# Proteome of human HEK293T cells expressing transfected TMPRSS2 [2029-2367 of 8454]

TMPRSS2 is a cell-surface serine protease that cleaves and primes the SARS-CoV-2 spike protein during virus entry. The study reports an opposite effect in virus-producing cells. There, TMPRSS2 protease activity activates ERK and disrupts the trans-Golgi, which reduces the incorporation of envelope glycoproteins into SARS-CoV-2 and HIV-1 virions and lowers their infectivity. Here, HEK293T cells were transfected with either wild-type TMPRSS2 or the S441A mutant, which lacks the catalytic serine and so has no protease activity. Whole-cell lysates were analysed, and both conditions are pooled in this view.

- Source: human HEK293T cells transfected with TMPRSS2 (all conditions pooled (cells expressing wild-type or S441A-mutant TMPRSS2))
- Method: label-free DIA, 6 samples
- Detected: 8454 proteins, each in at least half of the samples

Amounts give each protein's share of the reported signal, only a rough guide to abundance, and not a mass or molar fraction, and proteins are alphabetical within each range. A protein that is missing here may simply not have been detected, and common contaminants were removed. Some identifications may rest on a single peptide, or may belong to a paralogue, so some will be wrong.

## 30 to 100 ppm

| Gene name | Name |
| --- | --- |
| ACBD6 | Acyl-CoA-binding domain-containing protein 6 |
| ACOT1 | Acyl-coenzyme A thioesterase 1 |
| ACSF2 | Medium-chain acyl-CoA ligase ACSF2, mitochondrial |
| ADPRS | ADP-ribosylhydrolase ARH3 |
| AFDN | Afadin |
| AGO2 | Protein argonaute-2 |
| ANXA3 | Annexin A3 |
| ANXA4 | Annexin A4 |
| AP1M1 | AP-1 complex subunit mu-1 |
| AP2M1 | AP-2 complex subunit mu |
| AP3M1 | AP-3 complex subunit mu-1 |
| AQR | RNA helicase aquarius |
| ARFGAP1 | ADP-ribosylation factor GTPase-activating protein 1 |
| ARHGEF1 | Rho guanine nucleotide exchange factor 1 |
| ARHGEF7 | Rho guanine nucleotide exchange factor 7 |
| ARID1A | AT-rich interactive domain-containing protein 1A |
| ARL10 | ADP-ribosylation factor-like protein 10 |
| ARL2BP | ADP-ribosylation factor-like protein 2-binding protein |
| ARMC6 | Armadillo repeat-containing protein 6 |
| ARPC1A | Actin-related protein 2/3 complex subunit 1A |
| ASMTL | Probable bifunctional dTTP/UTP pyrophosphatase/methyltransferase protein |
| ATG101 | Autophagy-related protein 101 |
| ATL3 | Atlastin-3 |
| ATP6V1E1 | V-type proton ATPase subunit E 1 |
| BABAM2 | BRISC and BRCA1-A complex member 2 |
| BCAS2 | Pre-mRNA-splicing factor SPF27 |
| BLM | RecQ-like DNA helicase BLM |
| BRD2 | Bromodomain-containing protein 2 |
| BRD4 | Bromodomain-containing protein 4 |
| CAMK2G | Calcium/calmodulin-dependent protein kinase type II subunit gamma |
| CAND2 | Cullin-associated NEDD8-dissociated protein 2 |
| CAPZA2 | F-actin-capping protein subunit alpha-2 |
| CBLB | E3 ubiquitin-protein ligase CBL-B |
| CBX6 | Chromobox protein homolog 6 |
| CDC27 | Cell division cycle protein 27 homolog |
| CDH2 | Cadherin-2 |
| CFAP20 | Cilia- and flagella-associated protein 20 |
| CHD1 | Chromodomain-helicase-DNA-binding protein 1 |
| CHMP1A | Charged multivesicular body protein 1a |
| CHTF18 | Chromosome transmission fidelity protein 18 homolog |
| CHTOP | Chromatin target of PRMT1 protein |
| CIP2A | Protein CIP2A |
| CISD2 | CDGSH iron-sulfur domain-containing protein 2 |
| CIT | Citron Rho-interacting kinase |
| CLASP1 | CLIP-associating protein 1 |
| CLTA | Clathrin light chain A |
| COA3 | Cytochrome c oxidase assembly factor 3 homolog, mitochondrial |
| COG1 | Conserved oligomeric Golgi complex subunit 1 |
| COIL | Coilin |
| CORO7 | Coronin-7 |
| CPT1A | Carnitine O-palmitoyltransferase 1, liver isoform |
| CRBN | Protein cereblon |
| CRNKL1 | Crooked neck-like protein 1 |
| CRYZL1 | Quinone oxidoreductase-like protein 1 |
| CSRP2 | Cysteine and glycine-rich protein 2 |
| CTDNEP1 | CTD nuclear envelope phosphatase 1 |
| CTNNA2 | Catenin alpha-2 |
| CTNNBL1 | Beta-catenin-like protein 1 |
| CUL5 | Cullin-5 |
| CYFIP2 | Cytoplasmic FMR1-interacting protein 2 |
| DCAKD | Dephospho-CoA kinase domain-containing protein |
| DCTN3 | Dynactin subunit 3 |
| DCTN5 | Dynactin subunit 5 |
| DCUN1D5 | DCN1-like protein 5 |
| DDA1 | DET1- and DDB1-associated protein 1 |
| DDX10 | Probable ATP-dependent RNA helicase DDX10 |
| DDX20 | Probable ATP-dependent RNA helicase DDX20 |
| DDX24 | ATP-dependent RNA helicase DDX24 |
| DDX51 | ATP-dependent RNA helicase DDX51 |
| DENND4C | DENN domain-containing protein 4C |
| DENND6A | Protein DENND6A |
| DHX29 | ATP-dependent RNA helicase DHX29 |
| DHX8 | ATP-dependent RNA helicase DHX8 |
| DLG1 | Disks large homolog 1 |
| DNAJA2 | DnaJ homolog subfamily A member 2 |
| DNAJB6 | DnaJ homolog subfamily B member 6 |
| DNAJC13 | DnaJ homolog subfamily C member 13 |
| DNASE2 | Deoxyribonuclease-2-alpha |
| DOCK7 | Dedicator of cytokinesis protein 7 |
| DPP3 | Dipeptidyl peptidase 3 |
| DRG2 | Developmentally-regulated GTP-binding protein 2 |
| DUSP12 | Dual specificity protein phosphatase 12 |
| DYNC1I2 | Cytoplasmic dynein 1 intermediate chain 2 |
| DYNC1LI1 | Cytoplasmic dynein 1 light intermediate chain 1 |
| ECSIT | Evolutionarily conserved signaling intermediate in Toll pathway, mitochondrial |
| ECT2 | Protein ECT2 |
| EFHD2 | EF-hand domain-containing protein D2 |
| EHD1 | EH domain-containing protein 1 |
| EIF1 | Eukaryotic translation initiation factor 1 |
| EIF2A | Eukaryotic translation initiation factor 2A |
| EIF2D | Eukaryotic translation initiation factor 2D |
| ELOB | Elongin-B |
| ENY2 | Transcription and mRNA export factor ENY2 |
| EPN1 | Epsin-1 |
| ERCC3 | General transcription and DNA repair factor IIH helicase/translocase subunit XPB |
| ERCC6L | DNA excision repair protein ERCC-6-like |
| ERP44 | Endoplasmic reticulum resident protein 44 |
| ESF1 | ESF1 homolog |
| ESYT2 | Extended synaptotagmin-2 |
| ETFDH | Electron transfer flavoprotein-ubiquinone oxidoreductase, mitochondrial |
| EXOC4 | Exocyst complex component 4 |
| EXOC5 | Exocyst complex component 5 |
| EXOC7 | Exocyst complex component 7 |
| EZR | Ezrin |
| FAM210B | Protein FAM210B, mitochondrial |
| FBXL18 | F-box/LRR-repeat protein 18 |
| FBXO7 | F-box only protein 7 |
| FCF1 | rRNA-processing protein FCF1 homolog |
| FERMT2 | Fermitin family homolog 2 |
| FLAD1 | FAD synthase |
| FLII | Protein flightless-1 homolog |
| FN3KRP | Ketosamine-3-kinase |
| FNBP4 | Formin-binding protein 4 |
| GAA | Lysosomal alpha-glucosidase |
| GCAT | 2-amino-3-ketobutyrate coenzyme A ligase, mitochondrial |
| GCFC2 | Intron Large complex component GCFC2 |
| GET3 | ATPase GET3 |
| GGPS1 | Geranylgeranyl pyrophosphate synthase |
| GID8 | Glucose-induced degradation protein 8 homolog |
| GIGYF2 | GRB10-interacting GYF protein 2 |
| GNL1 | Guanine nucleotide-binding protein-like 1 |
| GORASP2 | Golgi reassembly-stacking protein 2 |
| GPAA1 | GPI-anchor transamidase component GPAA1 |
| GPCPD1 | Glycerophosphocholine phosphodiesterase GPCPD1 |
| GPR89A/GPR89B | Golgi pH regulator A |
| GPX1 | Glutathione peroxidase 1 |
| GRB2 | Growth factor receptor-bound protein 2 |
| GRIPAP1 | GRIP1-associated protein 1 |
| GSK3A | Glycogen synthase kinase-3 alpha |
| GTPBP3 | 5-taurinomethyluridine-[tRNA] synthase subunit GTPB3, mitochondrial |
| GTPBP6 | Putative GTP-binding protein 6 |
| HAT1 | Histone acetyltransferase type B catalytic subunit |
| HDAC6 | Protein deacetylase HDAC6 |
| HDHD5 | Haloacid dehalogenase-like hydrolase domain-containing 5 |
| HELLS | Lymphoid-specific helicase |
| HEXB | Beta-hexosaminidase subunit beta |
| HNRNPA0 | Heterogeneous nuclear ribonucleoprotein A0 |
| HNRNPLL | Heterogeneous nuclear ribonucleoprotein L-like |
| HSPA13 | Heat shock 70 kDa protein 13 |
| HTT | Huntingtin |
| IFT27 | Intraflagellar transport protein 27 homolog |
| ITPA | Inosine triphosphate pyrophosphatase |
| JUN | Transcription factor Jun |
| KIF23 | Kinesin-like protein KIF23 |
| KIF2A | Kinesin-like protein KIF2A |
| KIF2C | Kinesin-like protein KIF2C |
| KIFBP | KIF-binding protein |
| KPNA3 | Importin subunit alpha-4 |
| L1RE1 | LINE-1 retrotransposable element ORF1 protein |
| LARS2 | Leucine--tRNA ligase, mitochondrial |
| LBR | Delta(14)-sterol reductase LBR |
| LCLAT1 | Lysocardiolipin acyltransferase 1 |
| LEO1 | RNA polymerase-associated protein LEO1 |
| LRRC57 | Leucine-rich repeat-containing protein 57 |
| LRWD1 | Leucine-rich repeat and WD repeat-containing protein 1 |
| MACROD1 | ADP-ribose glycohydrolase MACROD1 |
| MAP2K2 | Dual specificity mitogen-activated protein kinase kinase 2 |
| MAP3K7 | Mitogen-activated protein kinase kinase kinase 7 |
| MAPK1 | Mitogen-activated protein kinase 1 |
| MAPT | Microtubule-associated protein tau |
| MCRIP1 | Mapk-regulated corepressor-interacting protein 1 |
| MDP1 | Magnesium-dependent phosphatase 1 |
| MECR | Enoyl-[acyl-carrier-protein] reductase, mitochondrial |
| METTL1 | tRNA (guanine-N(7)-)-methyltransferase |
| METTL3 | N(6)-adenosine-methyltransferase catalytic subunit METTL3 |
| MMUT | Methylmalonyl-CoA mutase, mitochondrial |
| MPP2 | MAGUK p55 subfamily member 2 |
| MRM3 | rRNA methyltransferase 3, mitochondrial |
| MRPL15 | Large ribosomal subunit protein uL15m |
| MRPL19 | Large ribosomal subunit protein bL19m |
| MRPL24 | Large ribosomal subunit protein uL24m |
| MRPL34 | Large ribosomal subunit protein bL34m |
| MRPS18B | Small ribosomal subunit protein mS40 |
| MRPS21 | Small ribosomal subunit protein bS21m |
| MRPS24 | Small ribosomal subunit protein uS3m |
| MRPS30 | Large ribosomal subunit protein mL65 |
| MSH3 | DNA mismatch repair protein Msh3 |
| MT-ND5 | NADH-ubiquinone oxidoreductase chain 5 |
| MTA3 | Metastasis-associated protein MTA3 |
| MYG1 | MYG1 exonuclease |
| NACC1 | Nucleus accumbens-associated protein 1 |
| NARS2 | Asparaginyl-tRNA synthetase |
| NDC1 | Nucleoporin NDC1 |
| NDUFV1 | NADH dehydrogenase [ubiquinone] flavoprotein 1, mitochondrial |
| NECAP2 | Adaptin ear-binding coat-associated protein 2 |
| NEMP1 | Nuclear envelope integral membrane protein 1 |
| NFYC | Nuclear transcription factor Y subunit gamma |
| NIPBL | Nipped-B-like protein |
| NOL11 | Nucleolar protein 11 |
| NRDC | Nardilysin |
| NUCB1 | Nucleobindin-1 |
| NUDT16L1 | Tudor-interacting repair regulator protein |
| NUP50 | Nuclear pore complex protein Nup50 |
| NUP54 | Nucleoporin p54 |
| NUSAP1 | Nucleolar and spindle-associated protein 1 |
| OCLN | Occludin |
| OGFOD1 | Prolyl 3-hydroxylase OGFOD1 |
| ORC2 | Origin recognition complex subunit 2 |
| PANK4 | 4'-phosphopantetheine phosphatase |
| PATL1 | Protein PAT1 homolog 1 |
| PDHX | Pyruvate dehydrogenase protein X component, mitochondrial |
| PDK3 | [Pyruvate dehydrogenase (acetyl-transferring)] kinase isozyme 3, mitochondrial |
| PDLIM7 | PDZ and LIM domain protein 7 |
| PEBP1 | Phosphatidylethanolamine-binding protein 1 |
| PES1 | Pescadillo homolog |
| PFKFB2 | 6-phosphofructo-2-kinase/fructose-2,6-bisphosphatase 2 |
| PHF23 | PHD finger protein 23 |
| PHF3 | PHD finger protein 3 |
| PHIP | PH-interacting protein |
| PI4KA | Phosphatidylinositol 4-kinase alpha |
| PITPNA | Phosphatidylinositol transfer protein alpha isoform |
| PLRG1 | Pleiotropic regulator 1 |
| PLS1 | Plastin-1 |
| PMM2 | Phosphomannomutase 2 |
| PNMA8A | Paraneoplastic antigen-like protein 8A |
| PNPO | Pyridoxine-5'-phosphate oxidase |
| POLDIP2 | Polymerase delta-interacting protein 2 |
| POLR1A | DNA-directed RNA polymerase I subunit RPA1 |
| POLR1B | DNA-directed RNA polymerase I subunit RPA2 |
| POLR1E | DNA-directed RNA polymerase I subunit RPA49 |
| POLR2G | DNA-directed RNA polymerase II subunit RPB7 |
| POLR3A | DNA-directed RNA polymerase III subunit RPC1 |
| POLR3C | DNA-directed RNA polymerase III subunit RPC3 |
| POLRMT | DNA-directed RNA polymerase, mitochondrial |
| PPAN | Suppressor of SWI4 1 homolog |
| PPIF | Peptidyl-prolyl cis-trans isomerase F, mitochondrial |
| PPP1R12A | Protein phosphatase 1 regulatory subunit 12A |
| PPP2R2A | Serine/threonine-protein phosphatase 2A 55 kDa regulatory subunit B alpha isoform |
| PPP2R5D | Serine/threonine-protein phosphatase 2A 56 kDa regulatory subunit delta isoform |
| PPP4R3A | Serine/threonine-protein phosphatase 4 regulatory subunit 3A |
| PPP6R3 | Serine/threonine-protein phosphatase 6 regulatory subunit 3 |
| PRCC | Proline-rich protein PRCC |
| PRKAR1A | cAMP-dependent protein kinase type I-alpha regulatory subunit |
| PRPS2 | Ribose-phosphate pyrophosphokinase 2 |
| PTDSS1 | Phosphatidylserine synthase 1 |
| PTK2 | Focal adhesion kinase 1 |
| PTP4A2 | Protein tyrosine phosphatase type IVA 2 |
| PTPA | Serine/threonine-protein phosphatase 2A activator |
| PTPN9 | Tyrosine-protein phosphatase non-receptor type 9 |
| PUM1 | Pumilio homolog 1 |
| PYCR3 | Pyrroline-5-carboxylate reductase 3 |
| QPRT | Nicotinate-nucleotide pyrophosphorylase [carboxylating] |
| R3HCC1 | R3H and coiled-coil domain-containing protein 1 |
| RAB32 | Ras-related protein Rab-32 |
| RAB4A | Ras-related protein Rab-4A |
| RAB4B | Ras-related protein Rab-4B |
| RAB6A | Ras-related protein Rab-6A |
| RAE1 | mRNA export factor RAE1 |
| RAP1GDS1 | Rap1 GTPase-GDP dissociation stimulator 1 |
| RAP2B | Ras-related protein Rap-2b |
| RBBP5 | Retinoblastoma-binding protein 5 |
| RBM7 | RNA-binding protein 7 |
| RBMX2 | RNA-binding motif protein, X-linked 2 |
| RDH14 | Retinol dehydrogenase 14 |
| RELA | Transcription factor p65 |
| RIDA | 2-iminobutanoate/2-iminopropanoate deaminase |
| RIF1 | Telomere-associated protein RIF1 |
| RNASEH2B | Ribonuclease H2 subunit B |
| RNASEH2C | Ribonuclease H2 subunit C |
| RNF2 | E3 ubiquitin-protein ligase RING2 |
| RNF40 | E3 ubiquitin-protein ligase BRE1B |
| RNMT | mRNA cap guanine-N(7) methyltransferase |
| RPL21 | Large ribosomal subunit protein eL21 |
| RPS6KA3 | Ribosomal protein S6 kinase alpha-3 |
| RPTOR | Regulatory-associated protein of mTOR |
| RRAGC | Ras-related GTP-binding protein C |
| SCAMP4 | Secretory carrier-associated membrane protein 4 |
| SCP2 | Sterol carrier protein 2 |
| SCRN1 | Secernin-1 |
| SCYL1 | N-terminal kinase-like protein |
| SDR39U1 | Epimerase family protein SDR39U1 |
| SDSL | Serine dehydratase-like |
| SEC63 | Translocation protein SEC63 homolog |
| SELENBP1 | Methanethiol oxidase |
| SEPTIN2 | Septin-2 |
| SERPINB1 | Leukocyte elastase inhibitor |
| SGTB | Small glutamine-rich tetratricopeptide repeat-containing protein beta |
| SH3PXD2B | SH3 and PX domain-containing protein 2B |
| SKIC2 | Superkiller complex protein 2 |
| SLITRK5 | SLIT and NTRK-like protein 5 |
| SLX9 | Ribosome biogenesis protein SLX9 homolog |
| SMARCAD1 | SWI/SNF-related matrix-associated actin-dependent regulator of chromatin subfamily A containing DEAD/H box 1 |
| SMARCC2 | SWI/SNF complex subunit SMARCC2 |
| SMC5 | Structural maintenance of chromosomes protein 5 |
| SMN1 | Survival motor neuron protein |
| SMPD4 | Sphingomyelin phosphodiesterase 4 |
| SNRPB2 | U2 small nuclear ribonucleoprotein B'' |
| SNW1 | SNW domain-containing protein 1 |
| SPEN | Msx2-interacting protein |
| SPTY2D1 | Protein SPT2 homolog |
| SRP14 | Signal recognition particle 14 kDa protein |
| SRR | Serine racemase |
| SRSF5 | Serine/arginine-rich splicing factor 5 |
| STAMBP | STAM-binding protein |
| STX18 | Syntaxin-18 |
| SUB1 | Activated RNA polymerase II transcriptional coactivator p15 |
| SUGP2 | SURP and G-patch domain-containing protein 2 |
| TBC1D15 | TBC1 domain family member 15 |
| TBCB | Tubulin-folding cofactor B |
| TDRKH | Tudor and KH domain-containing protein |
| TES | Testin |
| THOC6 | THO complex subunit 6 |
| TJP1 | Tight junction protein 1 |
| TM9SF2 | Transmembrane 9 superfamily member 2 |
| TMEM258 | Dolichyl-diphosphooligosaccharide--protein glycosyltransferase subunit TMEM258 |
| TOM1L1 | TOM1-like protein 1 |
| TOMM20 | Mitochondrial import receptor subunit TOM20 homolog |
| TP53BP1 | TP53-binding protein 1 |
| TPMT | Thiopurine S-methyltransferase |
| TPP1 | Tripeptidyl-peptidase 1 |
| TRAP1 | Heat shock protein 75 kDa, mitochondrial |
| TRAPPC4 | Trafficking protein particle complex subunit 4 |
| TRIM26 | Tripartite motif-containing protein 26 |
| TRIP12 | E3 ubiquitin-protein ligase TRIP12 |
| TRMT1 | tRNA (guanine(26)-N(2))-dimethyltransferase |
| TRRAP | Transformation/transcription domain-associated protein |
| TUBA3C/TUBA3D/TUBA3E/… | Tubulin alpha-3C chain |
| TUBGCP3 | Gamma-tubulin complex component 3 |
| TXNL4A | Thioredoxin-like protein 4A |
| UAP1 | UDP-N-acetylhexosamine pyrophosphorylase |
| UBXN4 | UBX domain-containing protein 4 |
| UHRF1 | E3 ubiquitin-protein ligase UHRF1 |
| URB1 | Nucleolar pre-ribosomal-associated protein 1 |
| UTP15 | U3 small nucleolar RNA-associated protein 15 homolog |
| UTP20 | Small subunit processome component 20 homolog |
| UTP3 | Something about silencing protein 10 |
| VPS51 | Vacuolar protein sorting-associated protein 51 homolog |
| WASH3P/WASH2P/WASH6P | Putative WAS protein family homolog 3 |
| WDR4 | tRNA (guanine-N(7)-)-methyltransferase non-catalytic subunit WDR4 |
| WDR89 | WD repeat-containing protein 89 |
| XPNPEP1 | Xaa-Pro aminopeptidase 1 |
| YAP1 | Transcriptional coactivator YAP1 |
| YRDC | Threonylcarbamoyl-AMP synthase |
| YTHDF1 | YTH domain-containing family protein 1 |
| YWHAH | 14-3-3 protein eta |
| ZBTB10 | Zinc finger and BTB domain-containing protein 10 |
| ZC3H14 | Zinc finger CCCH domain-containing protein 14 |
| ZNF346 | Zinc finger protein 346 |
| ZNF503 | Zinc finger protein 503 |